**MSL1 – Mechanosensitive ion channel protein 1, mitochondrial, Arabidopsis thaliana**

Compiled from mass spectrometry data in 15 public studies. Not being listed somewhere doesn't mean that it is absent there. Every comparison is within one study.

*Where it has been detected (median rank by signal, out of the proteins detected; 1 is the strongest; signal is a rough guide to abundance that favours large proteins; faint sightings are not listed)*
* cultured cells	rank 2200 of 5100 (2 studies, 1700 to 2600)
* shoot	rank 2700 of 6100 (2 studies, 2300 to 3100)
* mature pollen	rank 2400 of 3700 (1 study)
* seed	rank 3500 of 7800 (1 study)
* seedling	rank 3200 of 5800 (2 studies, 2700 to 3800)
* root	rank 3800 of 7100 (4 studies, 2800 to 4800)
* whole plant	rank 3100 of 4600 (3 studies, 1900 to 3600)

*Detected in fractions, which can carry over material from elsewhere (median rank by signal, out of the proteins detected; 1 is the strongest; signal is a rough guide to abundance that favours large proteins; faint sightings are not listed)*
* seed, polysomes	rank 1500 of 5300 (1 study)

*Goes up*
* pNHP1 line vs wild type [leaves of 28-day-old Arabidopsis thaliana plants]: 3.3x (n=3)
* pNHP2 line vs wild type [leaves of 28-day-old Arabidopsis thaliana plants]: 2.2x (n=3)
* lon1-1 mutant vs wild type Col-0 [8-day-old dark-grown seedlings of Arabidopsis thaliana]: 1.6x (n=3)

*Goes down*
* phosphate vs phosphate-starved [Arabidopsis thaliana suspension cell cultures]: 1.5x (n=4)